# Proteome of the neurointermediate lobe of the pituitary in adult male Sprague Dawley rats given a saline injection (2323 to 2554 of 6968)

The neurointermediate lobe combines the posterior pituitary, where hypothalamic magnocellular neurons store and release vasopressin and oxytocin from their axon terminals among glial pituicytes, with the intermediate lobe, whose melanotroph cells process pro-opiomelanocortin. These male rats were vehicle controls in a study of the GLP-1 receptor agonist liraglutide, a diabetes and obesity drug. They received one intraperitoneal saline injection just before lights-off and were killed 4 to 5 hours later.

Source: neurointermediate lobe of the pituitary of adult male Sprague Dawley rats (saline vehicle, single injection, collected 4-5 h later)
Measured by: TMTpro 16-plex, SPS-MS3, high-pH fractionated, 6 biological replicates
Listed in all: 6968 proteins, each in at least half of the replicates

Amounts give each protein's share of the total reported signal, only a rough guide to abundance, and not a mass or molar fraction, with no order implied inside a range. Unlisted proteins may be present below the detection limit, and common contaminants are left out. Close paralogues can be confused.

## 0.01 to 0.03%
Abhd17b (Alpha/beta hydrolase domain-containing protein 17B); Ablim1 (Actin-binding LIM protein 1); Agpat4 (1-acyl-sn-glycerol-3-phosphate acyltransferase delta); Aldh1a7 (Aldehyde dehydrogenase, cytosolic 1); Araf (Serine/threonine-protein kinase A-Raf); Arfgap1 (ADP-ribosylation factor GTPase-activating protein 1); Arl2 (ADP-ribosylation factor-like protein 2); Armc1 (Armadillo repeat-containing protein 1); Armt1 (Damage-control phosphatase ARMT1); Arpp19 (cAMP-regulated phosphoprotein 19); Asns (Asparagine synthetase [glutamine-hydrolyzing]); Atp1b2 (Sodium/potassium-transporting ATPase subunit beta-2); Atp6v1g2 (V-type proton ATPase subunit G); Avl9 (AVL9 cell migration-associated); Azgp1 (Zinc-alpha-2-glycoprotein); Bpnt2 (Golgi-resident adenosine 3',5'-bisphosphate 3'-phosphatase); Btf3 (Basic transcription factor 3); Bzw2 (eIF5-mimic protein 1); Cab39l (Calcium-binding protein 39-like).
Camk2g (Calcium/calmodulin-dependent protein kinase type II subunit gamma); Cap2 (Adenylyl cyclase-associated protein 2); Cav1 (Caveolin-1); Cc2d1a (Coiled-coil and C2 domain-containing protein 1A); Ccdc88a (Coiled coil domain-containing 88A); Cdc23 (CDC23 (Cell division cycle 23, yeast, homolog), isoform CRA_b); Cdh5 (Cadherin-5); Cep131 (Centrosomal protein 131); Cgn (Cingulin); Chmp2a (Charged multivesicular body protein 2A); Clcc1 (Chloride channel CLIC-like protein 1); Clpp (ATP-dependent Clp protease proteolytic subunit); Cmtr1 (Cap-specific mRNA (nucleoside-2'-O-)-methyltransferase 1); Cog4 (Conserved oligomeric Golgi complex subunit 4); Col28a1 (Collagen type XXVIII alpha 1 chain); Coro1b (Coronin-1B); Coro7 (Coronin-7); Creld1 (Protein disulfide isomerase Creld1); Crot (Carnitine O-octanoyltransferase).
Csnk2a2 (Casein kinase 2 alpha 2); Ctcf (CCCTC-binding factor, isoform CRA_a); Ctr9 (CTR9 homolog, Paf1/RNA polymerase II complex component); Dars2 (Aspartate--tRNA ligase, mitochondrial); Dcaf7 (DDB1 and CUL4-associated factor 7); Denr (Density-regulated protein); Dpp7 (Dipeptidyl peptidase 2); Eif2b4 (Translation initiation factor eIF-2B subunit delta); ENSRNOG00000062895 (Purine rich element binding protein B); Epdr1 (Mammalian ependymin-related protein 1); Evl (Ena/VASP-like protein); F13a1 (Protein-glutamine gamma-glutamyltransferase); Fam98b (Family with sequence similarity 98, member B); Fbl (rRNA 2'-O-methyltransferase fibrillarin); Fis1 (Mitochondrial fission 1 protein); Fndc3c1 (Fibronectin type III domain-containing 3C1); Fras1 (Fraser extracellular matrix complex subunit 1); Fsd1l (Fibronectin type III and SPRY domain-containing 1-like); Gclm (Glutamate--cysteine ligase regulatory subunit).
Gdpd1 (Lysophospholipase D GDPD1); Ggct (Gamma-glutamylcyclotransferase); Gk (Glycerol kinase); Gldc (Glycine cleavage system P protein); Gnptg (Gnptg protein); Golph3 (Golgi phosphoprotein 3); Gpr107 (Protein GPR107); Gprin3 (GPRIN family member 3); Hbe1 (Epsilon 1 globin); Hmga1 (High mobility group protein HMG-I/HMG-Y); Hnrnpf (Heterogeneous nuclear ribonucleoprotein F); Igfbp7 (Insulin-like growth factor-binding protein 7); Igtp (Interferon gamma-induced GTPase); Inmt (Indolethylamine N-methyltransferase); Inpp5f (Inositol polyphosphate-5-phosphatase F); Itgb8 (Integrin beta); Kcnab2 (Voltage-gated potassium channel subunit beta-2); Kcnip4 (Kv channel-interacting protein 4); Kcnma1 (Calcium-activated potassium channel subunit alpha-1).
Klc4 (Kinesin light chain 4); Kyat1 (Kynurenine--oxoglutarate transaminase 1); Lama4 (Laminin subunit alpha 4); Larp7 (La-related protein 7); Lhb (Lutropin subunit beta); Lmbrd2 (LMBR1 domain-containing 2); Lnpk (Lunapark, ER junction formation factor); LOC100362298 (40S ribosomal protein S18); LOC103690005 (RCG53953, isoform CRA_a); Lrrc8d (Volume-regulated anion channel subunit LRRC8D); Luc7l3 (LUC7-like 3 pre-mRNA-splicing factor); Lxn (Latexin); Lysmd1 (LysM and putative peptidoglycan-binding domain-containing protein 1); Mb (Myoglobin); Mcf2l (Guanine nucleotide exchange factor DBS); Mpp6 (Membrane palmitoylated protein 6); Mrps9 (Mitochondrial ribosomal protein S9); Mtarc2 (Mitochondrial amidoxime reducing component 2); Myrip (Rab effector MyRIP).
Naa10 (N-terminal amino-acid N(alpha)-acetyltransferase NatA); Nae1 (NEDD8-activating enzyme E1 regulatory subunit); Ncald (Neurocalcin-delta); Nck1 (Cytoplasmic protein); Ndufa4 (NDUFA4, mitochondrial complex-associated); Ndufb10 (NADH dehydrogenase [ubiquinone] 1 beta subcomplex subunit 10); Ndufb11 (NADH dehydrogenase [ubiquinone] 1 beta subcomplex subunit 11, mitochondrial); Ndufs4 (NADH dehydrogenase [ubiquinone] iron-sulfur protein 4, mitochondrial); Nmral1 (NmrA-like family domain-containing protein 1); Ntm (Neurotrimin); Nudt10 (Nudix hydrolase 10); Nup50 (Nuclear pore complex protein Nup50); Olfm3 (Noelin-3); Osbpl10 (Oxysterol-binding protein); Osbpl8 (Oxysterol-binding protein-like 8); Pacsin2 (Protein kinase C and casein kinase substrate in neurons 2 protein); Pafah1b2 (Platelet-activating factor acetylhydrolase IB subunit alpha2); Pafah1b3 (Platelet-activating factor acetylhydrolase IB subunit alpha1); Palmd (Palmdelphin).
Parp3 (Poly (ADP-ribose) polymerase family, member 3); Pdcd11 (Programmed cell death 11); Pde4b (Phosphodiesterase 4B, cAMP specific, isoform CRA_b); Pdhx (Dihydrolipoamide acetyltransferase component of pyruvate dehydrogenase complex); Pdlim1 (PDZ and LIM domain protein 1); Pdp1 ([Pyruvate dehydrogenase [acetyl-transferring]]-phosphatase 1, mitochondrial); Pecr (Peroxisomal trans-2-enoyl-CoA reductase); Pfdn2 (Prefoldin subunit 2); Pggt1b (Geranylgeranyl transferase type-1 subunit beta); Pgp (Glycerol-3-phosphate phosphatase); Phkg2 (Phosphorylase b kinase gamma catalytic chain, liver/testis isoform); Pmpcb (Mitochondrial-processing peptidase subunit beta); Ppig (Peptidyl-prolyl cis-trans isomerase G); Ppp2r5e (Protein phosphatase 2 regulatory subunit B', epsilon); Prkab1 (5'-AMP-activated protein kinase subunit beta-1); Prkra (Interferon-inducible double-stranded RNA-dependent protein kinase activator A); Prpf4 (PRP4 pre-mRNA processing factor 4 homolog (Yeast)); Psmb2 (Proteasome subunit beta type-2); Psmd7 (Proteasome 26S subunit, non-ATPase 7).
Ptbp3 (Polypyrimidine tract-binding protein 3); Ptprf (Receptor-type tyrosine-protein phosphatase F); Ptrhd1 (Aminoacyl-tRNA hydrolase); Pvalb (Parvalbumin alpha); Pycard (PYD and CARD domain-containing); Rab31 (Ras-related protein Rab-31); Rad21 (RAD21 cohesin complex component); Ralgapb (Ral GTPase-activating protein subunit beta); Rbm25 (RNA-binding motif protein 25); Rdh11 (NADP-retinol dehydrogenase); RGD1304884 (Similar to RIKEN cDNA 6430548M08); RGD1311575 (Capping protein-inhibiting regulator of actin dynamics); Rpl35al1 (Ribosomal protein L35a-like 1); Rprd1a (Regulation of nuclear pre-mRNA domain-containing 1A); Rps27 (Small ribosomal subunit protein eS27); Rrm2b (Ribonucleotide reductase M2 B (TP53 inducible) (Predicted)); Sbds (Ribosome maturation protein SBDS); Scai (Protein SCAI); Sec61a1 (Protein transport protein Sec61 subunit alpha isoform 1).
Sf3b6 (Splicing factor 3B, subunit 6); Sfxn3 (Sideroflexin-3); Shroom2 (Protein Shroom2); Sirpa (Tyrosine-protein phosphatase non-receptor type substrate 1); Slc6a17 (Sodium-dependent neutral amino acid transporter SLC6A17); Slc6a6 (Sodium- and chloride-dependent taurine transporter); Slit2 (Slit homolog 2 protein); Slit3 (Slit homolog 3 protein); Smarce1 (SWI/SNF-related matrix-associated actin-dependent regulator of chromatin subfamily E member 1); Snph (Syntaphilin); Snrpn (Small nuclear ribonucleoprotein-associated protein N); Snx3 (Sorting nexin-3); St8sia3 (ST8 alpha-N-acetyl-neuraminide alpha-2,8-sialyltransferase 3); Stambp (STAM-binding protein); Stx4 (Syntaxin-4); Stx7 (Syntaxin-7); Stxbp2 (Syntaxin-binding protein 2); Synpr (Synaptoporin); Taf15 (TATA-box-binding protein-associated factor 15).
Tbc1d13 (TBC1 domain family, member 13); Tbc1d24 (TBC1 domain family member 24); Tbca (Tubulin-specific chaperone A); Tceal6 (Transcription elongation factor A-like 3); Tdrkh (RCG51933, isoform CRA_a); Thoc2 (THO complex subunit 2); Thy1 (Thy-1 membrane glycoprotein); Tiprl (TIP41-like protein); Tmcc3 (Transmembrane and coiled-coil domain family 3); Tmed7 (Transmembrane emp24 domain-containing protein 7); Tmem163 (Transmembrane protein 163); Tpp1 (Tripeptidyl-peptidase 1); Trappc12 (Trafficking protein particle complex subunit 12); Trip10 (Cdc42-interacting protein 4); Tspan7 (Tetraspanin); Ttc39b (Tetratricopeptide repeat protein 39B); Txndc12 (Thioredoxin domain-containing protein 12); Txnrd2 (Thioredoxin reductase 2, mitochondrial); Ube4a (Ubiquitin conjugation factor E4 A).
Ubl4a (Ubiquitin-like protein 4A); Ufc1 (Ubiquitin-fold modifier-conjugating enzyme 1); Usp24 (Ubiquitin-specific peptidase 24); Vac14 (Protein VAC14 homolog); Vamp7 (Vesicle-associated membrane protein 7); Vps26b (Similar to Vacuolar protein sorting 26 homolog (VPS26 protein homolog), isoform CRA_a); Vps29 (Vacuolar protein sorting-associated protein 29); Vps4b (Vacuolar protein sorting 4 homolog B); Wdr37 (WD repeat domain 37); Wnk2 (Non-specific serine/threonine protein kinase).

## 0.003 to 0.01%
A0A8I6AE36 (Uncharacterized protein); Abca9 (ATP-binding cassette subfamily A member 9); Adprhl2 (ADP-ribosylhydrolase like 2); Aebp1 (Adipocyte enhancer-binding protein 1); Arhgdib (Rho GDP dissociation inhibitor beta); Arrb1 (Beta-arrestin-1); Cdh9 (Cadherin 9); Cracdl (CRACD-like); Dis3l2 (DIS3-like exonuclease 2); Dpm1 (Dolichol-phosphate mannosyltransferase subunit 1); Dyrk1a (Dual-specificity tyrosine-phosphorylation-regulated kinase 1A); Eif2b5 (Translation initiation factor eIF2B subunit epsilon); Faf2 (FAS-associated factor 2); Fahd1 (Oxaloacetate tautomerase FAHD1, mitochondrial); Klkb1 (Plasma kallikrein); Lgals3bp (Galectin-3-binding protein); LOC681410 (Heterogeneous nuclear ribonucleoprotein A0); Mfn1 (Mitofusin-1); Ndufs5 (NADH dehydrogenase [ubiquinone] iron-sulfur protein 5); P4ha1 (Procollagen-proline, 2-oxoglutarate 4-dioxygenase (Proline 4-hydroxylase), alpha 1 polypeptide, isoform CRA_b); Parp12 (Poly (ADP-ribose) polymerase family, member 12); Pepd (Xaa-Pro dipeptidase); Pik3r1 (Phosphatidylinositol 3-kinase regulatory subunit alpha); Pml (PML nuclear body scaffold); Ppp4r2 (Protein phosphatase 4, regulatory subunit 2).
Rab33b (RAB33B, member RAS oncogene family); Rbbp4 (RB-binding protein 4, chromatin-remodeling factor); Rilpl1 (RILP-like protein 1); Sh3pxd2b (SH3 and PX domains 2B); Slc2a13 (Proton myo-inositol cotransporter); Slmap (Sarcolemmal membrane-associated protein); Strn (Striatin).